== Gtpbp8 (GTP-binding protein 8) in Mus musculus [Q9CY28] ==

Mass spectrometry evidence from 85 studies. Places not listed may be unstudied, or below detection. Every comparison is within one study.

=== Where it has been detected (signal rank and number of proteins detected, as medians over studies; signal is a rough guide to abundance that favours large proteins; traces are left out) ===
- liver-recruited macrophages [no. 1900 of 4600 (1 study)]
- somites [no. 3100 of 7800 (1 study)]
- mini-oocytes [no. 2900 of 6000 (1 study)]
- splenic red pulp macrophages [no. 3000 of 6400 (1 study)]
- brown adipose tissue [no. 3000 of 6000 (5 studies, 2400 to 4900)]
- colon epithelium (Mus musculus with Citrobacter rodentium) [no. 3300 of 6300 (1 study)]
- MIN6 cells [no. 3900 of 8300 (1 study)]
- lung tumor [no. 3300 of 5500 (1 study)]
- immortalized bone marrow-derived macrophages [no. 3600 of 6300 (1 study)]
- intestine [no. 3000 of 4500 (1 study)]
- B16-F10 cells [no. 3900 of 7400 (1 study)]
- intestinal epithelial cells [no. 3900 of 7300 (1 study)]
- adipose tissue [no. 3800 of 6500 (1 study)]
- spinal cord stem cell cultures [no. 4100 of 7700 (1 study)]
- B cells [no. 4100 of 7500 (1 study)]
- left ventricle [no. 3300 of 5000 (2 studies, 3000 to 3600)]
- RAW264.7 cells [no. 3800 of 6200 (1 study)]
- glomerulus [no. 4200 of 7400 (2 studies, 3900 to 4500)]
- CD8+ T cells [no. 4300 of 7700 (1 study)]
- large intestine [no. 4200 of 7300 (1 study)]
- pancreatic islets [no. 4600 of 8500 (2 studies)]
- cardiomyocytes [no. 3800 of 5800 (2 studies, 3400 to 4200)]
- C2C12 myotubes [no. 3700 of 5300 (2 studies, 2500 to 4900)]
- brain endothelial cells [no. 4300 of 7200 (1 study)]
- microglia [no. 4400 of 7400 (1 study)]
- kidney tubules [no. 4100 of 6600 (1 study)]
- liver [no. 4100 of 6400 (21 studies, middle half 3400 to 4700)]
- peritoneal macrophages [no. 4200 of 6800 (1 study)]
- mIMCD3 cells [no. 3800 of 5400 (1 study)]
- spinal cord macrophages [no. 4700 of 8400 (1 study)]
- colon epithelial cells [no. 4600 of 7700 (1 study)]
- BV-2 cells [no. 4700 of 8100 (1 study)]
- hepatocytes [no. 4400 of 7100 (2 studies, 3800 to 5000)]
- stomach [no. 4400 of 7100 (1 study)]
- posterior presomitic mesoderm [no. 4600 of 7800 (1 study)]
- kidney [no. 4300 of 6600 (7 studies, 2100 to 7100)]
- colon [no. 5100 of 9400 (2 studies, 4200 to 6100)]
- T cells [no. 4200 of 6100 (1 study)]
- thymus [no. 4800 of 8000 (1 study)]
- testis [no. 4600 of 7200 (1 study)]
- cerebral cortex [no. 4600 of 7000 (1 study)]
- CD4+ T cells [no. 4800 of 7100 (1 study)]
- glomeruli [no. 5900 of 9700 (1 study)]
- blood progenitor cells [no. 5500 of 8300 (1 study)]
- hippocampal neurons [no. 5500 of 8000 (1 study)]
- primary neurons [no. 6000 of 9200 (1 study)]

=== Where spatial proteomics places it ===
- mitochondrion [liver]

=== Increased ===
- mouse Ba/F3 cells expressing FLT3-ITD with the insertion in the tyrosine kinase domain; quizartinib (24 h) vs untreated: 1.9x (n=4)
- primary CD4+ T cells from mice transduced with an empty vector; CD3/CD28 activation for 48 h vs non-stimulated, empty vector: 1.8x (n=4)
- mouse embryonic stem cell-derived gastruloids; 72 h vs 0 h: 1.6x (n=3)
- mini-gut organoids grown from mouse Lgr5+ intestinal stem cells in Matrigel; differentiated enterocyte-like state (Wnt inhibition with IWP-2) vs crypt-like state (Wnt stimulation with CHIR99021): quantified only in differentiated (n=3)
- mini-gut organoids grown in Matrigel from mouse Lgr5+ intestinal stem cells; differentiated (Wnt inhibition, IWP-2) vs crypt-like (Wnt stimulation, CHIR99021): quantified only in Differentiated (n=3)
- kidney of C57BL/6J mice; 4 weeks vs 1 week of age: 1.8x (n=10)
- liver of mice; liver-specific Lonp1 knockout vs wild type: 3.3x (n=3)
- mouse RAW264.7 macrophage cell line; IL-4 (48 h) vs untreated: 2.4x (n=3, technical repeats)
- right ventricle of adult mice; chronic hypoxia vs standard chow diet (normoxia): quantified only in RV hypoxia (n=4)
- right ventricle of adult mice; chronic hypoxia added to high-fat diet and L-NAME vs high-fat diet and L-NAME alone: 3.6x (n=5)
- sorted male germ cells from mouse testis; zygotene vs leptotene spermatocytes: 2.6x (n=3)
- subcutaneous white adipose tissue of male C57BL/6J mice; cold (5 °C) vs thermoneutral (30 °C), 3 weeks: 2.2x (n=5)

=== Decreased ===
- primary B cells from mouse lymph nodes; activated vs naive: 1.5x (n=3)
- splenic CD23+ B cells from mice, purified and stimulated in vitro; TLR9 ligand added vs none, in wild-type B cells stimulated with anti-IgM and anti-CD40: 1.3x (n=4)
- in vitro activated cytotoxic T lymphocytes from mouse, maintained in IL-2; Usp30 knockout vs wild type, IL-2 maintained: quantified only in WT IL-2 (n=4)
- heart tissue of mice; heterozygous Chchd10 mutant knock-in vs wild type: 1.4x (n=4)
- mouse macrophages in culture; Neisseria OMVs (50 µg/mL, 24 h) vs PBS: 2.2x (n=3)
- sorted male germ cells from mouse testis; round spermatids vs late diplotene spermatocytes: 1.7x (n=3)

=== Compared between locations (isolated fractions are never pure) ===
- extracellular vesicles from mouse 4T1 breast cancer cells; MoVes vs small EVs: 12x higher (n=3)
- mouse neural stem cells; nucleus vs whole cell input: 2.8x higher (n=4)